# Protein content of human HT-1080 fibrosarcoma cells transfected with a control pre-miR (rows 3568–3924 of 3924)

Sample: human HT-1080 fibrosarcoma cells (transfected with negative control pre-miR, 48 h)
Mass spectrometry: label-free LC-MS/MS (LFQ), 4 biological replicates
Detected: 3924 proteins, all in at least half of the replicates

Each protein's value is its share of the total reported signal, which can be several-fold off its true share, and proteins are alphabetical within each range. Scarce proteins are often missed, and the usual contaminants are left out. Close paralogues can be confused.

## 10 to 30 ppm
ABCB10
ABCC1
ABT1
ACBD5
ACP2
ADD3
AFG2B
AGRN
AIDA
ALAD
ALG6
ANAPC1
ANAPC4
ANAPC5
ARAF/RAF1/BRAF
ARHGEF10
ARHGEF7
ARL2BP
ARMCX3
ASAP1
ATG101
ATG12
ATP11C
ATR
ATXN3
AVL9
B3GALT6
BAZ1A
BAZ2A
BCKDK
BIRC6
BMI1/PCGF2
BNIP2
C2orf49
C8orf82
CAMK4
CASP7
CC2D1A
CC2D1B
CCNT1
CD109
CDK12
CDKN1A
CDKN2AIP
CEMIP2
CHAF1A
CHD8/CHD9/CHD7/…
CHST14
CHTF18
CIITA
CLASP1
CLEC11A
COG1
COG3
COMMD7
COMP/THBS4
CPEB2/CPEB3/CPEB4
CRADD
CTNNAL1
CUTC
CYP20A1
DBT
DDAH2
DDX31
DIAPH3
DICER1
DLGAP4
DNAJC1
DOCK9
DOK1
DPP7
EDEM3
EGLN1
EHBP1
EIF4G3
ELMOD2
ELP4
ENPP1
EPDR1
ERCC1
ERCC3
EYA3
FADS1
FANCI
FIBP
FLAD1
FMNL2
FNBP1L
FNDC3A
FOXK1
FOXRED1
FYTTD1
GAA
GALNT1/GALNT13
GALNT14
GALNT4
GCC2
GFM2
GNA13
GNAI1
GOLGA4
GSDMA
GTF2H2C/GTF2H2
GTF3C2
GTPBP8
GXYLT1
HDDC3
HEATR6
HECTD3
HMGCL
HRAS
IFI35
IFRD2
IGFBP7
IMPACT
INTS1
INTS14
INTS6
INTS9
IRF2BPL
IRGQ
ITSN2
JAM3
KCNAB2
KCNN4
KHDC4
KIN
KIRREL1
KNTC1
KTI12
LARS2
LGALS7
LGMN
LNPK
LRP10
LRRC8A
LRRC8E/LRRC8C
MAGEA3
MAGEA6
MALT1
MAN1A2
MAN1B1
MAN2B1
MANBA
MAP3K7
MAPK9
MAPRE3
MARS2
MCAT
MED1
MED23
MED24
MED6
MEN1
METTL14
METTL5
MFF
MIEF1
MMTAG2
MRC2
MRPL30
MRPL43
MRPL49
MTERF3
MTMR9
MTOR
MTRES1
MTX1
MYO18A
NAA35
NAGLU
NAV1
NCAPG2
NCKIPSD
NDUFB1
NEPRO
NMI
NOL3
NOP9
NOTCH2
NR2F2/NR2F1
NT5DC2
NUDT9
OARD1
PAAF1
PAK1
PARG
PATL1
PBRM1
PDF
PHF3
PHLDB1
PIK3R2
PIP4P2
PLCB3
PLD1
PLD3
PLEKHA5
PM20D2
PNKP
POLA1
POLB
POM121C/POM121
PPP6R1
PPP6R2
PRKD2
PRORP
PSEN1/PSEN2
PSMG3
PTAR1
RAB6B
RARS2
RASA2
RBBP5
RBBP6
RBM6/RBM5
RELCH
RFT1
RHOT1
RIMOC1
RING1
RNGTT
RP2
RPS6KA1
RXRB
SAMD9
SCYL2
SDSL
SERPINE1
SFSWAP
SIL1
SLC25A17
SLC35E1
SMARCD2
SPOUT1
SPRYD7
SRPK2
STK3
STK38
STK4
STX3
STX8
SUPT4H1
SYNJ2
TAF9B/TAF9
TAP2
TASOR
TBC1D17
TGFB1
TGFBR2
THADA
THNSL1
THYN1
TIMM21
TMEM50A
TMEM87B
TNPO2
TOE1
TOM1
TOR4A
TPBG
TRAPPC6B
TRAPPC8
TRIM24
TRIM33
TRIP4
TRMT5
TST
TTC38
TUBGCP3
TUT7
TXLNG
TXNRD2
UBE2J1
UBTD1/UBTD2
UGCG
UQCC2
URB1
URB2
USP34
USP48
VAV2
VCPIP1
VIPAS39
VPS13C
VPS26C
VPS35L
VPS50
WASH3P/WASH2P/WASHC1/…
WDR37
WDR44
WDR81
WFS1
WIZ
XPC
YOD1
ZBTB7A
ZNG1A/ZNG1B/ZNG1E/…
ZZEF1

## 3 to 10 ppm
AFAP1
ARFRP1
ASPSCR1
ATP13A3
CARD19
CEBPB
COMMD1
CUL7
CUX1
DOP1B
DYM
EARS2
EHD3
ETFDH
FBXO6
GPC1
GRK2
GRPEL2
GTF2H1
HACL1
HEATR5A
HSD17B11
HSDL1
INTS2
IVL
KCNMA1
KIF15
LPXN
LRRC31
MTMR14
NCCRP1
NEK9
PNPLA6
PPP4R3B
PRH1
RBM45
RETREG2
RNF31
RPRD2
SACS
SLAIN2
SLC12A4
SLC35B1
SLC35G2
STAMBPL1
SUMF1
SVIL
TCP11L1
TOX/TOX3/TOX4/…
TRAF2
UAP1L1
UBE2E2
ZC3H13
ZCCHC3

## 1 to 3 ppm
AMY2B/AMY2A
LRP1
SLC14A1
ZG16B